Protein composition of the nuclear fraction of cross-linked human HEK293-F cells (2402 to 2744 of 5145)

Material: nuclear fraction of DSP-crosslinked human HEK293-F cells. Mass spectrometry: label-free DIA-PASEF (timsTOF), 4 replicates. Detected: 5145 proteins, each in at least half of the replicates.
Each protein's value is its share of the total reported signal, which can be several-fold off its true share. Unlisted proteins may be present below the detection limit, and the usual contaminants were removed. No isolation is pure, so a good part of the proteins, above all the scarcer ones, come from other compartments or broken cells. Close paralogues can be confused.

gene	protein id	amount (ppm)	seen in	usual location
TSN	Q15631	35	4/4	cytoplasm and nucleus
SDE2	Q6IQ49	35	4/4	nucleus and cytoplasm
OAT	P04181	35	4/4	mitochondrion
KRAS	A0A8I5KQ21	35	4/4	
SMAP1	Q8IYB5	35	4/4	cell membrane
RRM2	P31350	35	4/4	cytoplasm and nucleus
LAMTOR1	Q6IAA8	35	4/4	lysosome and late endosome membrane
ZNF292	O60281	35	4/4	nucleus
ARHGDIA	P52565	35	4/4	cytoplasm
APRT	P07741	35	4/4	cytoplasm
TARBP1	Q13395	35	4/4	
TTC4	O95801	35	4/4	nucleus and nucleoplasm
BAP1	Q92560	35	4/4	cytoplasm and nucleus
CCDC106	Q9BWC9	35	4/4	nucleus
SVIL	O95425	34	4/4	cell membrane and cytoplasm
IGF2R	P11717	34	4/4	Golgi and endosome membrane
PPP3CA	Q08209	34	4/4	cytoplasm and cell membrane
SLC25A24	Q6NUK1	34	4/4	mitochondrion
POLRMT	O00411	34	4/4	mitochondrion
ARFGAP3	Q9NP61	34	4/4	cytoplasm and Golgi
SAAL1	Q96ER3	34	4/4	nucleus
CPOX	P36551	34	4/4	mitochondrion
IQGAP2	Q13576	34	4/4	
RNASEH2C	Q8TDP1	34	4/4	nucleus
PPID	Q08752	34	4/4	cytoplasm and nucleus
EXD2	Q9NVH0	34	4/4	mitochondrion and nucleus
BRPF1	P55201	34	4/4	nucleus and chromosome
ZBTB34	Q8NCN2	34	3/4	nucleus
TMEM109	Q9BVC6	34	3/4	nucleus and endoplasmic reticulum
RER1	O15258	34	4/4	Golgi
TRIP13	Q15645	34	4/4	
CBR1	P16152	34	4/4	cytoplasm
POLR2L	P62875	34	4/4	nucleus and nucleolus
NCOA3	Q9Y6Q9	34	4/4	cytoplasm and nucleus
KIAA1143	Q96AT1	34	4/4	
DHRS7B	Q6IAN0	34	4/4	endoplasmic reticulum
GFPT1	Q06210	34	4/4	
CHMP4B	Q9H444	34	4/4	cytoplasm and cytosol
NSRP1	Q9H0G5	34	4/4	nucleus
PGRMC2	O15173	34	4/4	membrane and nucleus
CCNH	P51946	34	4/4	nucleus
PTPN23	Q9H3S7	34	4/4	nucleus and cytoplasm
ASNS	P08243	34	4/4	
ABI2	Q9NYB9	34	4/4	cytoplasm and nucleus
UCHL1	P09936	34	4/4	cytoplasm and endoplasmic reticulum
GREB1L	Q9C091	33	4/4	membrane
STRN3	Q13033	33	4/4	cytoplasm and membrane
SRPRA	P08240	33	4/4	endoplasmic reticulum
CRABP2	P29373	33	4/4	cytoplasm and endoplasmic reticulum
POU3F3	P20264	33	4/4	nucleus
GLCE	O94923	33	4/4	Golgi
FIGNL1	Q6PIW4	33	4/4	nucleus and cytoplasm
EPN2	O95208	33	4/4	cytoplasm and cytoplasmic vesicle
B4GAT1	O43505	33	4/4	Golgi
ATM	Q13315	33	4/4	nucleus and cytoplasmic vesicle
ACO2	Q99798	33	4/4	mitochondrion
SERPINB6	P35237	33	4/4	cytoplasm
TADA3	O75528	33	4/4	nucleus
ZNF106	Q9H2Y7	33	4/4	nucleus and nucleolus
MRPL24	Q96A35	33	4/4	mitochondrion
CDC42BPA	Q5VT25	33	4/4	cytoplasm and cell projection
EIF5	P55010	33	4/4	cytoplasm
ECHS1	P30084	33	4/4	mitochondrion
AMZ2	Q86W34	33	4/4	
DYNC1LI2	O43237	33	4/4	cytoplasm and cytoskeleton
RIPK1	Q13546	33	4/4	cytoplasm and cell membrane
DLAT	P10515	33	4/4	mitochondrion
PRRC2C	E7EPN9	33	4/4	
DNPEP	Q9ULA0	33	4/4	cytoplasm
RNF126	Q9BV68	33	4/4	cytoplasm and nucleus
UBA3	Q8TBC4	33	4/4	
BCL9	O00512	33	4/4	nucleus
MYLK	Q15746	33	4/4	cytoplasm and cell projection
PARK7	Q99497	33	4/4	cell membrane and cytoplasm
STOM	P27105	33	4/4	cell membrane and cytoplasm
ZNF787	Q6DD87	33	4/4	nucleus
COG7	P83436	33	4/4	Golgi
RHOT2	Q8IXI1	33	4/4	mitochondrion
ATIC	P31939	33	4/4	cytoplasm and cytosol
HSPBP1	Q9NZL4	33	4/4	
CUL2	Q13617	33	4/4	nucleus
MRPL22	Q9NWU5	33	4/4	mitochondrion
ATP6AP1	Q15904	33	4/4	endoplasmic reticulum and cytoplasmic vesicle
ASCC3	Q8N3C0	33	4/4	nucleus and cytoplasm
ESF1	Q9H501	33	4/4	nucleus and nucleolus
GMEB2	Q9UKD1	33	4/4	nucleus and cytoplasm
ISOC1	Q96CN7	33	4/4	
SOD1	P00441	33	4/4	cytoplasm and nucleus
CTNNAL1	Q9UBT7	33	4/4	cytoplasm and cytoskeleton
H0YC42	H0YC42	33	4/4	
UBE2V1	Q13404	33	4/4	nucleus
GALNT1	Q10472	32	4/4	Golgi and secreted
NDUFAF4	Q9P032	32	4/4	mitochondrion and membrane
AKR1A1	P14550	32	4/4	cytoplasm and cytosol
UBLCP1	Q8WVY7	32	4/4	nucleus
DRG2	P55039	32	4/4	nucleus and cytoplasm
XPOT	O43592	32	4/4	nucleus and cytoplasm
LRIF1	Q5T3J3	32	4/4	chromosome and nucleus
MYO18A	Q92614	32	4/4	Golgi and cytoplasm
RANBP3	Q9H6Z4	32	4/4	cytoplasm and nucleus
RAD51C	O43502	32	4/4	nucleus and cytoplasm
KMT5C	Q86Y97	32	4/4	nucleus and chromosome
YPEL5	P62699	32	4/4	nucleus and cytoplasm
CENPC	Q03188	32	4/4	nucleus and chromosome
NR2F1	P10589	32	4/4	nucleus
NOL8	Q76FK4	32	4/4	nucleus and nucleolus
KMT2D	O14686	32	4/4	nucleus
DDI2	Q5TDH0	32	4/4	cytoplasm and cytosol
TCF12	Q99081	32	4/4	nucleus
MRPS25	P82663	32	4/4	mitochondrion
NUDCD1	Q96RS6	32	4/4	cytoplasm and nucleus
STAT1	P42224	32	4/4	cytoplasm and nucleus
PM20D2	Q8IYS1	32	4/4	
URB2	Q14146	32	4/4	nucleus and nucleolus
ITPR3	Q14573	32	4/4	endoplasmic reticulum and cytoplasmic vesicle
ZBTB33	Q86T24	32	4/4	nucleus and cytoplasm
TXLNA	P40222	32	4/4	
CDCA5	Q96FF9	32	4/4	nucleus and chromosome
ZNF865	P0CJ78	32	4/4	nucleus
MRPL2	Q5T653	32	4/4	mitochondrion
FAF2	Q96CS3	32	4/4	cytoplasm and lipid droplet
NAE1	Q13564	32	4/4	cell membrane
PRKAA2	P54646	32	4/4	cytoplasm and nucleus
SHKBP1	Q8TBC3	32	4/4	lysosome
MANEA	Q5SRI9	32	4/4	Golgi
PPP2R5C	A0A8Q3WKR3	32	4/4	
LRRFIP2	Q9Y608	32	4/4	
SP1	P08047	32	4/4	nucleus and cytoplasm
CACNA2D1	P54289	32	4/4	membrane and cell membrane
EIF2B1	Q14232	32	4/4	cytoplasm and cytosol
UNG	P13051	32	4/4	mitochondrion and nucleus
COMMD10	Q9Y6G5	32	4/4	cytoplasm and nucleus
MED30	Q96HR3	32	4/4	nucleus
LIMS1	P48059	32	4/4	cell junction and focal adhesion
BZW1	Q7L1Q6	32	4/4	
TRIP4	Q15650	32	2/4	nucleus and cytoplasm
HADHA	P40939	32	4/4	mitochondrion
SNTB1	Q13884	32	4/4	cell membrane and sarcolemma
ATXN2L	Q8WWM7	32	4/4	membrane and cytoplasm
COMMD2	Q86X83	32	4/4	cytoplasm
MCM8	Q9UJA3	32	4/4	nucleus and chromosome
HMBOX1	Q6NT76	31	4/4	nucleus and cytoplasm
WASHC5	Q12768	31	4/4	cytoplasm and cytosol
ARL3	P36405	31	4/4	Golgi and cytoplasm
AP3M1	Q9Y2T2	31	4/4	Golgi and cytoplasmic vesicle membrane
DCAF1	Q9Y4B6	31	4/4	cytoplasm and nucleus
DDX11L8	A8MPP1	31	3/4	nucleus and nucleolus
ZYX	Q15942	31	4/4	cytoplasm and cytoskeleton
CDT1	Q9H211	31	4/4	nucleus and chromosome
LAMTOR2	Q9Y2Q5	31	4/4	late endosome membrane and lysosome
CHAC2	Q8WUX2	31	3/4	cytoplasm and cytosol
ZNF143	P52747	31	4/4	nucleus
DTD1	Q8TEA8	31	4/4	nucleus and cytoplasm
FANCL	Q9NW38	31	4/4	cytoplasm and nucleus
RAP2C	Q9Y3L5	31	4/4	cytoplasm and recycling endosome membrane
MRPS14	O60783	31	4/4	mitochondrion
MRPL46	Q9H2W6	31	4/4	mitochondrion
CCDC97	Q96F63	31	4/4	nucleus
POLR3B	Q9NW08	31	4/4	nucleus and cytoplasm
LENG1	Q96BZ8	31	4/4	
SURF6	O75683	31	4/4	nucleus and nucleoplasm
CDC16	Q13042	31	4/4	cytoplasm and cytoskeleton
MICOS10	Q5TGZ0	31	2/4	mitochondrion
GON4L	Q3T8J9	31	4/4	nucleus
MCM10	Q7L590	31	4/4	nucleus
NCOA2	Q15596	31	4/4	nucleus
ZNF280C	Q8ND82	31	4/4	nucleus
ISG20L2	Q9H9L3	31	4/4	nucleus and nucleolus
NT5DC1	Q5TFE4	31	4/4	
ETFA	P13804	31	4/4	mitochondrion
PRPF18	Q99633	31	4/4	nucleus
CCDC93	Q567U6	31	4/4	early endosome
PALM2AKAP2	Q9Y2D5	31	4/4	apical cell membrane
TRMT5	Q32P41	31	4/4	mitochondrion and nucleus
RAB21	Q9UL25	31	4/4	endoplasmic reticulum and Golgi
PPAT	Q06203	31	4/4	
ULBP2	Q9BZM5	31	4/4	cell membrane and endoplasmic reticulum
TENT2	Q6PIY7	31	4/4	cytoplasm and nucleus
TES	Q9UGI8	31	4/4	cytoplasm and cell junction
EFHD2	Q96C19	31	4/4	membrane raft
MRPL13	Q9BYD1	31	4/4	mitochondrion
CDC42BPB	Q9Y5S2	31	4/4	cytoplasm and cell membrane
PRKAG1	P54619	31	4/4	
CPNE1	Q99829	31	4/4	nucleus and cytoplasm
SUGT1	Q9Y2Z0	31	4/4	cytoplasm and nucleus
PRNP	P04156	31	4/4	cell membrane and Golgi
ZNHIT6	Q9NWK9	31	4/4	
EIF2S2	P20042	31	4/4	cytoplasm and cytosol
DCUN1D5	Q9BTE7	31	4/4	nucleus and cytoplasm
EMSY	Q7Z589	31	4/4	nucleus
ABCF2	Q9UG63	31	4/4	
BRI3BP	Q8WY22	31	4/4	mitochondrion
CLK3	P49761	31	4/4	nucleus and cytoplasm
COPE	O14579	31	4/4	cytoplasm and Golgi
CDC7	O00311	31	4/4	nucleus
MOSPD1	Q9UJG1	31	4/4	endoplasmic reticulum and Golgi
MAP7D1	Q3KQU3	31	4/4	cytoplasm and cytoskeleton
PTPN13	Q12923	31	4/4	cytoplasm and cytoskeleton
SENP2	Q9HC62	30	4/4	nucleus and nuclear pore complex
BCORL1	Q5H9F3	30	4/4	nucleus
SLC25A4	P12235	30	4/4	mitochondrion and membrane
SH3GL1	Q99961	30	4/4	cytoplasm and early endosome membrane
PLOD2	O00469	30	4/4	rough endoplasmic reticulum membrane
SYNE1	Q8NF91	30	4/4	nucleus and cytoplasm
NUB1	Q9Y5A7	30	4/4	nucleus
MRPL20	Q9BYC9	30	4/4	mitochondrion
DDX59	Q5T1V6	30	4/4	cytoplasm and nucleus
MRPS31	Q92665	30	4/4	mitochondrion
NAA10	P41227	30	4/4	cytoplasm and nucleus
PIAS4	Q8N2W9	30	4/4	nucleus and pml body
ARMC8	Q8IUR7	30	4/4	nucleus and cytoplasm
PTRH1	Q86Y79	30	4/4	
ZNF609	O15014	30	4/4	nucleus
MITD1	Q8WV92	30	4/4	late endosome membrane and midbody
BRIP1	Q9BX63	30	4/4	nucleus and cytoplasm
BTAF1	O14981	30	4/4	nucleus
TELO2	Q9Y4R8	30	4/4	cytoplasm and membrane
XRN1	Q8IZH2	30	4/4	cytoplasm
THYN1	Q9P016	30	4/4	nucleus
DNMT3B	Q9UBC3	30	4/4	nucleus
ZNF740	Q8NDX6	30	4/4	nucleus
DCAF5	Q96JK2	30	4/4	
NCSTN	Q92542	30	4/4	membrane and cytoplasmic vesicle membrane
MT-ND1	P03886	30	4/4	mitochondrion
SACM1L	Q9NTJ5	30	4/4	endoplasmic reticulum and Golgi
SMARCA2	P51531	30	4/4	nucleus
MRPS17	Q9Y2R5	30	4/4	mitochondrion
MRPL23	Q16540	30	4/4	mitochondrion
ZNF146	Q15072	30	4/4	nucleus
VPS33A	Q96AX1	30	4/4	cytoplasmic vesicle and late endosome membrane
VPS33B	Q9H267	30	4/4	late endosome membrane and lysosome
GET3	O43681	30	4/4	cytoplasm and endoplasmic reticulum
MAP1B	P46821	30	4/4	cytoplasm and cytoskeleton
UTP3	Q9NQZ2	30	4/4	nucleus and nucleolus
GIGYF2	Q6Y7W6	30	4/4	
MRPS35	P82673	30	4/4	mitochondrion
PCGF5	Q86SE9	30	4/4	nucleus and nucleoplasm
MED6	O75586	30	4/4	nucleus
TCAF1	Q9Y4C2	30	4/4	cell membrane
BLMH	Q13867	30	4/4	cytoplasm and cytoplasmic granule
UGGT1	Q9NYU2	30	4/4	endoplasmic reticulum
HAGH	H3BPK3	30	3/4	
GPC6	Q9Y625	30	3/4	cell membrane and secreted
SHPRH	Q149N8	30	4/4	
NMD3	Q96D46	30	4/4	cytoplasm and nucleus
HOXD13	P35453	30	4/4	nucleus
KIAA1671	Q9BY89	30	4/4	
PDXDC1	Q6P996	29	4/4	
DDAH1	O94760	29	4/4	
PPP5C	P53041	29	4/4	nucleus and cytoplasm
DHX35	Q9H5Z1	29	4/4	
AP1M1	Q9BXS5	29	4/4	Golgi and cytoplasmic vesicle
MT-CO1	P00395	29	4/4	mitochondrion
TUBB4B	P68371	29	4/4	cytoplasm and cytoskeleton
MUL1	Q969V5	29	4/4	mitochondrion and peroxisome
VPS35L	Q7Z3J2	29	4/4	membrane and endosome
FAF1	Q9UNN5	29	4/4	nucleus
NFYC	Q13952	29	4/4	nucleus
MAGED2	Q9UNF1	29	4/4	
POP4	O95707	29	4/4	nucleus and nucleolus
FRA10AC1	Q70Z53	29	4/4	nucleus
SPOP	O43791	29	4/4	nucleus and cytoplasm
ERP44	Q9BS26	29	4/4	endoplasmic reticulum
ANK3	Q12955	29	4/4	cytoplasm and cytoskeleton
COL18A1	A0AAG2UW65	29	4/4	
PPIF	P30405	29	4/4	mitochondrion
OSBP	P22059	29	4/4	cytoplasm and cytosol
ZNF830	Q96NB3	29	4/4	nucleus and chromosome
LRRC47	Q8N1G4	29	4/4	
GTF2E2	P29084	29	4/4	nucleus
ACSL3	O95573	29	4/4	mitochondrion and peroxisome
LSM3	P62310	29	4/4	nucleus
DOCK7	Q96N67	29	4/4	cell projection and axon
MRPL34	Q9BQ48	29	4/4	mitochondrion
SURF4	O15260	29	4/4	endoplasmic reticulum and Golgi
STT3B	Q8TCJ2	29	4/4	endoplasmic reticulum
SEC24D	O94855	29	4/4	cytoplasmic vesicle and copii-coated vesicle membrane
FBXW11	Q9UKB1	29	4/4	cytoplasm and nucleus
CCNC	P24863	29	4/4	nucleus
CHTF18	Q8WVB6	29	4/4	nucleus
CIT	O14578	29	4/4	cytoplasm
CREB5	Q02930	29	4/4	nucleus
GATA3	P23771	29	4/4	nucleus
PIGS	Q96S52	29	4/4	endoplasmic reticulum
PRPS1	P60891	29	4/4	
PAPOLG	Q9BWT3	29	4/4	nucleus
MRPS15	P82914	29	4/4	mitochondrion
MAF	O75444	29	3/4	nucleus
MASTL	Q96GX5	29	4/4	cytoplasm and cytoskeleton
DERL1	Q9BUN8	29	4/4	endoplasmic reticulum
PUM1	Q14671	29	4/4	cytoplasm and p-body
GPR89A/GPR89B	B7ZAQ6	29	4/4	Golgi
MMS19	Q96T76	29	4/4	nucleus and cytoplasm
RCOR2	Q8IZ40	29	4/4	nucleus
HAND1	O96004	29	3/4	nucleus and nucleoplasm
SNRNP48	Q6IEG0	29	4/4	nucleus
POLR2I	P36954	29	4/4	nucleus and nucleolus
ERLIN1	O75477	29	4/4	endoplasmic reticulum
OGFR	Q9NZT2	28	4/4	cytoplasm and nucleus
DSCC1	Q9BVC3	28	4/4	nucleus
ANAPC4	Q9UJX5	28	4/4	nucleus
PLK1	P53350	28	4/4	nucleus and chromosome
KIDINS220	Q9ULH0	28	4/4	membrane and late endosome
SOX5	P35711	28	4/4	nucleus
FIGN	Q5HY92	28	4/4	nucleus and cytoplasm
AGFG1	P52594	28	4/4	nucleus and cytoplasmic vesicle
RSU1	Q15404	28	4/4	
GTF2B	Q00403	28	4/4	nucleus and chromosome
GNG12	Q9UBI6	28	4/4	cell membrane
PRR12	Q9ULL5	28	4/4	nucleus and postsynaptic density
INTS15	Q96N11	28	4/4	nucleus and chromosome
RAB5A	P20339	28	4/4	cell membrane and early endosome membrane
CHEK1	O14757	28	4/4	nucleus and chromosome
NFRKB	Q6P4R8	28	4/4	nucleus
CNP	P09543	28	4/4	membrane and melanosome
ACAD9	Q9H845	28	4/4	mitochondrion
ZGPAT	Q8N5A5	28	4/4	nucleus
VPS45	Q9NRW7	28	4/4	Golgi and endosome membrane
TP73	O15350	28	4/4	nucleus and cytoplasm
NUMB	P49757	28	4/4	cell membrane and endosome membrane
SMARCAL1	Q9NZC9	28	4/4	nucleus
USF1	P22415	28	4/4	nucleus
GTF3C6	Q969F1	28	4/4	nucleus
FBXO7	Q9Y3I1	28	4/4	cytoplasm and nucleus
RAB1B	Q9H0U4	28	4/4	cytoplasm and membrane
MBTD1	Q05BQ5	28	4/4	nucleus and chromosome
CS	O75390	28	4/4	mitochondrion
NRDE2	Q9H7Z3	28	4/4	nucleus and nucleolus
NSMCE2	Q96MF7	28	4/4	nucleus and chromosome
ITPRID2	P28290	28	4/4	cytoplasm
PPP6C	O00743	28	4/4	mitochondrion and cytoplasm
YIPF5	Q969M3	28	4/4	endoplasmic reticulum and Golgi
ARRDC1	Q8N5I2	28	3/4	cell membrane
SRGAP2	O75044	28	4/4	cell membrane and cell projection
GPAA1	O43292	28	4/4	endoplasmic reticulum
GLB1L2	Q8IW92	28	4/4	secreted
RMI2	Q96E14	28	4/4	nucleus
CDCA2	Q69YH5	28	4/4	nucleus
HTRA2	O43464	28	4/4	mitochondrion and endoplasmic reticulum
HIGD2A	Q9BW72	28	4/4	mitochondrion
FASTKD2	Q9NYY8	28	4/4	mitochondrion
DST	A0A7P0T890	28	4/4	
PIK3C2A	O00443	28	4/4	cell membrane and cytoplasmic vesicle